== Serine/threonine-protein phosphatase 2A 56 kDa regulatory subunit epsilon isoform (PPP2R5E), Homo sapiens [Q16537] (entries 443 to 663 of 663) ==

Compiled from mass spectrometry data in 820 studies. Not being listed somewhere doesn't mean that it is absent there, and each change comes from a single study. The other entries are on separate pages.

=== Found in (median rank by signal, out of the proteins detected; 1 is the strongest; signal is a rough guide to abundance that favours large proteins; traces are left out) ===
HFFF-TERT fibroblasts (Homo sapiens with Vaccinia virus)  rank 3600 of 6900 (2 studies, 3600 to 3700)
HFFF-TERT fibroblasts (Homo sapiens with Human betaherpesvirus 5)  rank 3900 of 7800 (1 study)
diffuse intrinsic pontine glioma cells  rank 2800 of 4100 (1 study)
A549-ACE2 cells (Homo sapiens with Severe acute respiratory syndrome-related coronavirus)  rank 3300 of 5700 (1 study)
CD4+CCR6+ T cells  rank 3100 of 5000 (1 study)
melanoma  rank 3800 of 7400 (2 studies, 3400 to 4200)
umbilical vein endothelial cells  rank 3400 of 5900 (3 studies, 2700 to 4000)
astrocytes (Homo sapiens with Human immunodeficiency virus 1 with Severe acute respiratory syndrome coronavirus 2)  rank 3300 of 5600 (1 study)
THP-1 cells  rank 3400 of 6100 (10 studies, middle half 2800 to 3800)
MUTZ-3 cells  rank 2900 of 4200 (1 study)
HFFF-TERT fibroblasts  rank 3700 of 6900 (2 studies, 3600 to 3700)
LP-1 cells  rank 4000 of 8100 (1 study)
lung microvascular endothelial cells  rank 3000 of 4600 (1 study)
GP2d cells  rank 3500 of 6200 (1 study)
SK-MEL-239 cells  rank 3100 of 4700 (1 study)
CaOV3 cells  rank 3200 of 5000 (1 study)
neutrophils  rank 3200 of 5000 (1 study)
bone marrow mesenchymal stem cells  rank 3400 of 5500 (2 studies, 2500 to 4200)
pancreatic tumor  rank 4100 of 8200 (2 studies, 3300 to 4900)
HL-60 cells  rank 3300 of 5400 (3 studies, 1900 to 3600)
monocyte-derived macrophages  rank 3400 of 5800 (3 studies, 3100 to 3700)
THP-1 cells (Homo sapiens with Semliki Forest virus)  rank 3200 of 4900 (1 study)
JHOC-5 cells  rank 3800 of 6900 (2 studies, 3000 to 4600)
Burkitt lymphoma tumor  rank 3200 of 4900 (1 study)
EGI-1 cells  rank 3500 of 5800 (1 study)
HepG2 cells  rank 3800 of 7000 (16 studies, middle half 3300 to 4200)
Hep3B2.1-7 cells  rank 3700 of 6600 (1 study)
colorectal adenoma  rank 3300 of 5200 (2 studies, 3200 to 3500)
KG-1a cells  rank 3600 of 6000 (1 study)
high-grade glioma  rank 3100 of 4600 (1 study)
synovial membrane  rank 3800 of 7000 (1 study)
HMC3 cells  rank 4100 of 8100 (2 studies, 3700 to 4600)
Flp-In 293 cells  rank 4000 of 7700 (1 study)
osteoblasts  rank 3900 of 7100 (1 study)
memory T cells  rank 3500 of 5500 (1 study)
tumor  rank 3700 of 6200 (1 study)
KURAMOCHI cells  rank 3300 of 5100 (1 study)
Calu-3 cells  rank 4000 of 7400 (2 studies, 3500 to 4600)
ES-2 cells  rank 3300 of 4800 (1 study)
ME-1 cells  rank 3600 of 5800 (1 study)
iPSC-derived retinal pigment epithelium  rank 4100 of 7600 (1 study)
liver metastasis  rank 4000 of 7000 (1 study)
DKFZ-BT40 cells  rank 3600 of 5600 (1 study)
VL-17A cells  rank 3700 of 6100 (1 study)
valve interstitial cells  rank 4200 of 7600 (1 study)
DKFZ-BT66 cells  rank 3600 of 5700 (1 study)
OCI-AML3 cells  rank 3700 of 6000 (1 study)
mesangial cells  rank 4000 of 6800 (1 study)
EOL-1 cells  rank 3700 of 5900 (1 study)
MM6 cells  rank 3700 of 5900 (1 study)
UT-7 cells  rank 3700 of 5900 (1 study)
naive T cells  rank 3500 of 5400 (1 study)
Huh7 cells (Homo sapiens with Severe acute respiratory syndrome coronavirus 2)  rank 3700 of 5900 (2 studies, 2700 to 4600)
Mono-Mac-6 cells  rank 3700 of 6000 (1 study)
kidney cortex  rank 3800 of 6200 (1 study)
K029A cells  rank 3900 of 6600 (1 study)
iPSC-derived microglia  rank 4000 of 6700 (2 studies, 3500 to 4400)
hepatocytes  rank 3500 of 5100 (1 study)
OCI-AML5 cells  rank 3800 of 5900 (1 study)
OPM-2 cells  rank 4400 of 8100 (1 study)
NCI-H929 cells  rank 4500 of 8500 (1 study)
HEL92.1.7 cells  rank 3800 of 5800 (1 study)
ML-2 cells  rank 3800 of 5800 (1 study)
Huh7 cells (Homo sapiens with MERS coronavirus)  rank 4100 of 6900 (1 study)
kidney tubular epithelial cells  rank 4800 of 9200 (1 study)
IGROV1 cells  rank 3600 of 5200 (1 study)
HMy2.C1R cells  rank 4400 of 7700 (1 study)
osteosarcoma cells  rank 4300 of 7100 (1 study)
SET-2 cells  rank 3900 of 5900 (1 study)
adrenal gland  rank 4000 of 6300 (3 studies, 2300 to 4200)
NB4 cells  rank 4000 of 6000 (1 study)
HFFF2 cells (Homo sapiens with Human betaherpesvirus 5)  rank 4200 of 6800 (1 study)
anterior lens capsule  rank 3800 of 5500 (1 study)
pancreas  rank 4100 of 6300 (2 studies, 3800 to 4400)
PLB-985 cells  rank 4000 of 5900 (1 study)
OCI-AML2 cells  rank 4000 of 6100 (1 study)
EBC-1 cells  rank 4400 of 7100 (1 study)
liver spheroids  rank 4000 of 5900 (1 study)
pancreatic neuroendocrine neoplasm  rank 4400 of 7000 (1 study)
293T cells  rank 4600 of 7600 (1 study)
breast  rank 4300 of 6600 (2 studies, 3600 to 5000)
CD8+ CAR-T cells  rank 4300 of 6400 (1 study)
foreskin fibroblasts  rank 4500 of 7200 (1 study)
293T cells (Homo sapiens with Severe acute respiratory syndrome coronavirus 2)  rank 4700 of 7600 (1 study)
KG-1 cells  rank 4200 of 6000 (1 study)
giant cell tumor of bone cells  rank 4500 of 7000 (1 study)
MEG-01 cells  rank 4600 of 7300 (2 studies, 4300 to 5000)
OV231 cells  rank 4600 of 7200 (1 study)
fibroblasts (Homo sapiens with Human betaherpesvirus 5)  rank 4500 of 6900 (1 study)
JJN-3 cells  rank 5100 of 8400 (1 study)
CD34+ hematopoietic stem/progenitor cells  rank 4600 of 7000 (1 study)
D283 Med cells  rank 5600 of 9600 (1 study)
KBM-7 cells  rank 5000 of 7500 (1 study)

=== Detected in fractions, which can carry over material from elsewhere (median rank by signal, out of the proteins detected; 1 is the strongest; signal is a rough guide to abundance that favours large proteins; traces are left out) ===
iPSC-derived motor neurons, synaptosomes  rank 400 of 3300 (1 study)
fetal cortex cerebroids, insoluble extracellular matrix fraction  rank 380 of 2500 (1 study)
NBL-S cells, plasma membrane  rank 790 of 4800 (1 study)
neuroblastoma xenograft, plasma membrane  rank 820 of 4400 (1 study)
NB-EBC1 cells, plasma membrane  rank 890 of 5000 (1 study)
SH-SY5Y cells, plasma membrane  rank 990 of 4600 (1 study)
angular gyrus, Sarkosyl-soluble fraction  rank 960 of 4000 (1 study)
SHEP21N cells, membranes  rank 930 of 3200 (1 study)
MDA-MB-231 cells, nucleus  rank 1300 of 4600 (1 study)
fibroblasts, cytosol  rank 1500 of 6100 (1 study)
SK-N-BE(2)-C cells, plasma membrane  rank 1400 of 4900 (1 study)
fibroblasts, cytosol (Homo sapiens with Murine respirovirus)  rank 1600 of 5900 (1 study)
IMR-90 cells, insoluble fraction  rank 2000 of 7300 (1 study)
angular gyrus, sarkosyl-insoluble fraction  rank 2200 of 7500 (1 study)

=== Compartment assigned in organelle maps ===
cytosol  U2OS cells, HEK293 cells, SGBS adipocytes, SGBS preadipocytes, iPSC-CMs, CFBE41o- cells, A549 cells

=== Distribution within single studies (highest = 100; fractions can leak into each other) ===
MCF7 cells 100, LCC2 cells 86, HCC70 cells 74, HCC1954 cells 69, down to HCC1187 cells 21
liver sinusoidal endothelial cells 100, hepatic stellate cells 71, Kupffer cells 36, hepatocytes 22
KARPAS-45 cells 100, ALL-SIL cells 71, NALM-16 cells 67, COG-LL-332h cells 65, down to SUP-B15 cells 35
COR-L24 cells 100, TT cells 75, KYSE-270 cells 53, SU.86.86 cells 42
fractions of trophectoderm stem cells: extracellular vesicles 100, whole 49, nanovesicles 21
CAL-33 cells 100, SK-N-AS cells 89, Jurkat cells 81, HEK293T cells 40
U2OS cells 100, RPE1 cells 64, HCT116 cells 47, HEK293T cells 33
Hep3B cells 100, HLE cells 82, HLF cells 76, HuH-6 cells 74, down to HuH-1 cells 33
MCF7 cells 100, NCI-H1975 cells 87, BLM cells 62, SK-MEL-147 cells 59, down to K562 cells 28
Panc 10.05 cells 100, MIA PaCa-2 cells 63, SW1990 cells 53, PANC-1 cells 43, down to AsPC-1 cells 34
Hep3B cells 100, HLE cells 82, HLF cells 76, Huh-6 cells 75, down to HuH-1 cells 33
NCI-H23 cells culture medium 100, NCI-H1975 cells culture medium 75, NCI-H1437 cells culture medium 48
MOLM-16 cells 100, NOMO-1 cells 98, K562 cells 44

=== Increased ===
surgically resected breast tissue from patients with triple-negative breast cancer; triple-negative breast tumor vs matched adjacent non-tumor tissue: 1.7-fold (n=9)
human cerebral organoids derived from stem cells; day 43 vs day 0 of differentiation: 1.4-fold (n=4)
human cerebral organoids derived from stem cells; day 70 vs day 0 of differentiation: 1.8-fold (n=4)
human cerebral organoids derived from stem cells; day 120 vs day 0 of differentiation: 1.8-fold (n=4)
10-week cortical organoids differentiated from human induced pluripotent stem cells vs human induced pluripotent stem cells (UCLiOO017-A-1 line); cortical organoids (IDMA medium) vs undifferentiated iPSCs: 4.1-fold (n=3)
10-week cortical organoids differentiated from human induced pluripotent stem cells vs human induced pluripotent stem cells (UCLiOO017-A-1 line); cortical organoids (BrainPhys medium) vs undifferentiated iPSCs: 5.7-fold (n=3)
human Flp-In T-REx HEK293 cells inducibly expressing V5-FLAG-tagged GCase or empty vector; E326K GCase overexpression vs empty vector: 1.3-fold (n=2)
immature hepatocytes (day 16 of differentiation) derived from human embryonic stem cells; HNF4A DNA-binding domain deletion vs wild type, at day 16: 1.5-fold (n=4)
human hiPSC-derived Ngn2-induced neurons vs human hiPSCs; Ngn2-induced neurons (18 days) vs hiPSCs: 1.9-fold (n=2)
H9 human embryonic stem cells differentiating into induced neurons by NGN2 induction; day 12 vs day 0 of neuronal differentiation: 1.3-fold (n=2)
human iPSC-derived NGN2-induced glial-free excitatory neurons (igNeurons) differentiated from iPSCs; day 40 neurons vs undifferentiated iPSCs: 1.9-fold (n=3)
human iPSC-derived cells carrying doxycycline-inducible NGN2, cultured feeder-free; day 7 of neuronal induction vs undifferentiated iPSCs: 1.5-fold (n=3)
human iPSC-derived cells carrying doxycycline-inducible NGN2, cultured feeder-free; day 14 of neuronal induction vs undifferentiated iPSCs: 1.8-fold (n=3)
human iPSC-derived cardiomyocytes; day 60 vs day 5 of maturation, cTnC D65A mutant: 2.3-fold (n=3)
human KOLF2.1J iPSCs differentiated into neurons in culture; day 10 of neuronal differentiation vs undifferentiated iPSCs: 1.7-fold (n=5)
human KOLF2.1J iPSCs differentiated into neurons in culture; day 14 of neuronal differentiation vs undifferentiated iPSCs: 1.9-fold (n=5)
human KOLF2.1J iPSCs differentiated into neurons in culture; day 21 of neuronal differentiation vs undifferentiated iPSCs: 2.1-fold (n=5)
human KOLF2.1J iPSCs differentiated into neurons in culture; day 28 of neuronal differentiation vs undifferentiated iPSCs: 2.3-fold (n=5)
human K029A melanoma cells; chronic BRAF-inhibitor resistant vs parental, both DMSO-treated: 1.4-fold (n=3)
human K562 chronic myeloid leukemia cells and their imatinib-resistant derivative ImR; imatinib-resistant ImR vs parental K562, both drug-free: 1.4-fold (n=4)
human LUHMES cells differentiated towards neurons in culture; day 15 of differentiation vs day 0, wild type: 2.1-fold (n=3)
human PC3 prostate cancer cells vs human RWPE-1 benign prostate epithelial cells; PC3 prostate cancer cells vs benign RWPE-1 cells, both in MEM: 1.5-fold (n=3)
human SH-SY5Y neuroblastoma cells; retinoic acid (7 days) vs vehicle: 1.6-fold (n=3)
intact dorsal forebrain-enriched telencephalic organoids grown from human H9 embryonic stem cells; day 90 vs day 60: 1.4-fold (n=3)

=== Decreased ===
human A549-ACE2 cells; tubercidin vs DMSO, SARS-CoV-2 infected: 1.5-fold (n=4)
primary normal human bronchial epithelial cells (NHBE) grown in culture; DZNep vs vehicle, SARS-CoV-2 infected: 1.7-fold (n=6)
cultured human cells; STM METTL3 inhibitor vs DMSO: 1.3-fold (n=4)
human cultured cells; cysteine vs untreated: 1.7-fold (n=3)
human HAP1 cells; USP18 knockout vs wild type, both treated with IFN: 1.5-fold (n=3)
human HCT116 colon cancer cells; 40 µM berberine vs DMSO control: 2.6-fold (n=3, technical repeats)
human HEK293 cells; MRPS27 knockout vs wild type: 1.9-fold (n=4)
human HEK293 cells with dTAG knock-in of PPP2CA; dTAG13 vs DMSO: 1.9-fold (n=3)
human HFF-1 foreskin fibroblasts; HCMV infection (48 h) vs mock, in wild-type cells: 1.6-fold (n=4)
human HFF-1 foreskin fibroblasts; HCMV infection (72 h) vs mock, in wild-type cells: 1.8-fold (n=4)
human HFF-1 foreskin fibroblasts; HCMV infection (48 h) vs mock, in ZAP knockout cells: 1.8-fold (n=4)
human HFF-1 foreskin fibroblasts; HCMV infection (72 h) vs mock, in ZAP knockout cells: 1.8-fold (n=4)
induced hepatocytes differentiated from human iPSCs in culture vs human induced pluripotent stem cells; induced hepatocytes vs iPSCs, both control: 1.8-fold (n=5)
human Ff-I01 iPSCs differentiated into hepatocyte-like cells in 2D culture; day 7 of differentiation vs day 0 iPSCs: 1.6-fold (n=3)
human Ff-I01 iPSCs differentiated into hepatocyte-like cells in 2D culture; day 9 of differentiation vs day 0 iPSCs: 1.5-fold (n=3)
human Ff-I01 iPSCs differentiated into hepatocyte-like cells in 2D culture; day 11 of differentiation vs day 0 iPSCs: 1.6-fold (n=3)
human Ff-I01 iPSCs differentiated into hepatocyte-like cells in 2D culture; day 13 of differentiation vs day 0 iPSCs: 2.1-fold (n=3); this study has 2 more such comparisons
immortalized human KM155C25 skeletal muscle satellite cells; differentiation day 2 (48 h) vs proliferating myoblasts (day -1): 1.3-fold (n=3)
immortalized human KM155C25 skeletal muscle satellite cells; differentiation day 3 (72 h) vs proliferating myoblasts (day -1): 1.3-fold (n=3)
human SH-SY5Y neuroblastoma cells; differentiation for 10 days vs undifferentiated, wild type: 2-fold (n=3)
human U251 glioblastoma cells under continuous temozolomide treatment; temozolomide for 6 days vs untreated: 1.7-fold (n=5)

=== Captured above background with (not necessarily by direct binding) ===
anti-FLAG pull-downs from human HCT116 colon cancer cells; FLAG-BAD pull-down vs empty vector pull-down: 3.9-fold (n=6)
anti-FLAG pull-downs from human HKE3 colon cancer cells; FLAG-BAD pull-down vs empty vector pull-down: 19-fold (n=6)
FLAG-GFP tandem affinity purifications from human MCF10A cells; FLAG-GFP PPP2R1A pull-down vs FLAG-GFP alone: quantified only in MCF10A PPP2R1A (n=3)
FLAG-PC tandem affinity purifications from human MCF10A cells expressing FLAG-GFP PPP2R1A; WSC tandem affinity purification vs control purification: quantified only in WSC purification (n=2)
anti-FLAG pull-downs from human MDA-MB-231 cells; Flag-UBL3 pull-down vs Flag-UBL3 C113/114A mutant pull-down: quantified only in Flag-UBL3 (n=3)
FLAG-GFP tandem affinity purifications from human MDA-MB-231 cells; FLAG-GFP PPP2R1A pull-down vs FLAG-GFP alone: quantified only in MDA PPP2R1A (n=3)

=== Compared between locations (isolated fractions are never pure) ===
Homo sapiens; primary adipocytes vs stromal vascular fraction: 2-fold lower (n=7)
extracellular vesicles isolated by density gradient from postmortem brain tissue of individuals with Alzheimer's disease; density fraction 4 (endo-lysosomal-enriched EVs) vs fraction 1 (plasma membrane-enriched EVs): 1.7-fold higher (n=8)
Homo sapiens CD4+ T cells; nucleus vs cytosol, resting cells: 5.3-fold lower (n=3)
Homo sapiens CD4+ T cells; membrane/organelle fraction vs cytosol, resting cells: 3.4-fold lower (n=3)
cortical brain tissue of healthy adult humans; isolated cerebral vessels vs bulk cortical tissue: 2.4-fold lower (n=4)
Homo sapiens; fibroblasts vs iPSCs: 1.4-fold lower (n=3)
Homo sapiens HEK293F cells; nuclear fraction vs cytoplasmic fraction: 3.8-fold lower (n=4)
Homo sapiens; hepatic stellate cells vs hepatocytes: 3.4-fold higher (n=3)
Homo sapiens; HLE cells vs PH5CH hepatocytes: 1.8-fold higher (n=3)
Homo sapiens; hiPS cells vs HEK293 cells, both carrying inducible KRAB-dCas9: 2-fold higher (n=3)
Homo sapiens iPSC-derived cortical neurons; neurites vs somata, wild-type ZNF804A: 1.8-fold higher (n=5)
extracellular vesicles from conditioned medium of human Jurkat cells; 100,000 g pellet vs 10,000 g pellet: 2.3-fold higher (n=3)
Homo sapiens; liver sinusoidal endothelial cells vs hepatocytes: 4.6-fold higher (n=3)
Homo sapiens; hSYN1::dTomato+ neurons vs SOX2::EGFP+ progenitors at day 40: 1.3-fold higher (n=3)
Homo sapiens; hSYN1::dTomato+ neurons vs SOX2::EGFP+ progenitors at day 60: 1.4-fold higher (n=3)
Homo sapiens; hSYN1::dTomato+ neurons vs SOX2::EGFP+ progenitors at day 90: 1.5-fold higher (n=3)
Homo sapiens; hSYN1::dTomato+ neurons vs SOX2::EGFP+ progenitors at day 120: 1.4-fold higher (n=3)
Homo sapiens; islets vs exocrine tissue, non-pregnant: 1.6-fold higher (n=6)
formalin-fixed paraffin-embedded mid-gestation human fetal brain tissue (14-16 gestational weeks); spinal cord vs cerebral cortex: 4.1-fold lower (n=6)
Homo sapiens trophectoderm stem cells; extracellular vesicles vs whole cell lysate: 2.1-fold higher (n=6)
Homo sapiens; whole adipose tissue vs stromal vascular fraction: 2-fold lower (n=7)
laser-microdissected formalin-fixed post-mortem human brain tissue; white matter vs cortex in control brain: 1.9-fold lower (n=3)

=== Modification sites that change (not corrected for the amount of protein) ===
S30 phosphorylation (Q16537): human BL-2 Burkitt lymphoma cells; 30 min anti-IgM stimulation vs unstimulated, both with DMSO solvent: 1.8-fold higher (n=2)
S30 phosphorylation (Q16537): human OVCAR5 ovarian cancer cells; cisplatin for 24 h vs untreated, V5 control cells: 4-fold higher (n=4)
S30 phosphorylation (Q16537): human retinal pigment epithelial cells; USP7 inhibitor (4 h) vs untreated: 1.4-fold lower (n=2)
S30 phosphorylation (Q16537): human retinal pigment epithelial cells; okadaic acid vs untreated: 2-fold lower (n=3)
S32 phosphorylation (Q16537): human BL-2 Burkitt lymphoma cells; 30 min anti-IgM stimulation vs unstimulated, both with DMSO solvent: 1.7-fold lower (n=2)
S32 phosphorylation (Q16537): human OVCAR5 ovarian cancer cells; cisplatin for 24 h vs untreated, V5 control cells: 1.7-fold higher (n=4)
S32 phosphorylation (Q16537): human OVCAR5 ovarian cancer cells; cisplatin for 24 h vs untreated, V5-CT45 cells: 2-fold higher (n=4)
S32 phosphorylation (Q16537): human pluripotent stem cells differentiating into cerebral organoids; 4 days vs 0 min of differentiation: 1.7-fold higher (n=4)
S32 phosphorylation (Q16537): human pluripotent stem cells differentiating into cerebral organoids; 8 days vs 0 min of differentiation: 1.4-fold higher (n=4)
S33 phosphorylation (Q16537): human 59M ovarian cancer cells; CT45 siRNA vs control siRNA, carboplatin: 2.3-fold lower (n=4)
S33 phosphorylation (Q16537): human BL-2 Burkitt lymphoma cells; 30 min anti-IgM stimulation vs unstimulated, both with DMSO solvent: 1.7-fold lower (n=2)
S33 phosphorylation (Q16537): human NCI-H358 lung cancer cells; MRTX1257 (24 h) vs DMSO: 1.4-fold higher (n=4)
S33 phosphorylation (Q16537): human OVCAR5 ovarian cancer cells; cisplatin for 24 h vs untreated, V5-CT45 cells: 1.8-fold higher (n=4)
S33 phosphorylation (Q16537): human RPE-1 retinal pigment epithelial cells; kinase-dead DYRK1A(K188R)-SFB vs wild-type DYRK1A-SFB overexpression: 1.9-fold lower (n=4)
S33 phosphorylation (Q16537): human pluripotent stem cells differentiating into cerebral organoids; 4 days vs 0 min of differentiation: 1.5-fold higher (n=4)
S33 phosphorylation (Q16537): human pluripotent stem cells differentiating into cerebral organoids; 8 days vs 0 min of differentiation: 1.6-fold higher (n=4)
S33 phosphorylation (Q16537): human SW-480 colorectal adenocarcinoma cells; LB-100 (4 µM, 12 h) vs untreated: 2.1-fold lower (n=4)
S34 phosphorylation (Q16537): human BL-2 Burkitt lymphoma cells; 30 min anti-IgM stimulation vs unstimulated, both with DMSO solvent: 1.5-fold lower (n=2)
S34 phosphorylation (Q16537): human OVCAR5 ovarian cancer cells; cisplatin for 24 h vs untreated, V5-CT45 cells: 3.1-fold higher (n=4)
S34 phosphorylation (Q16537): human RPE1 epithelial cells; DYRK1B-SFB overexpression (doxycycline, 36 h) vs DYRK1B control line: 1.8-fold higher (n=2)
T7 phosphorylation (Q16537): human BT-474 cells; 10% serum (10 min) vs untreated: 1.6-fold higher (n=4)
T7 phosphorylation (Q16537): human cardiac myocytes (HCM) in culture; 10% serum (10 min) vs untreated: 1.6-fold higher (n=4)
T7 phosphorylation (Q16537): human MIA PaCa-2 pancreatic cancer cells; MRTX1257 (24 h) vs DMSO: 1.6-fold lower (n=4)
T7 phosphorylation (Q16537): human OVCAR5 ovarian cancer cells; cisplatin for 24 h vs untreated, V5 control cells: 2.4-fold lower (n=4)
T7 phosphorylation (Q16537): human OVCAR5 ovarian cancer cells; cisplatin for 24 h vs untreated, V5-CT45 cells: 1.7-fold lower (n=4)
T7 phosphorylation (Q16537): human RPE-1 retinal pigment epithelial cells; kinase-dead DYRK1A(K188R)-SFB vs wild-type DYRK1A-SFB overexpression: 2.1-fold higher (n=4)
T7 phosphorylation (Q16537): human SW-480 colorectal adenocarcinoma cells; LB-100 (4 µM, 12 h) vs untreated: 2-fold higher (n=4)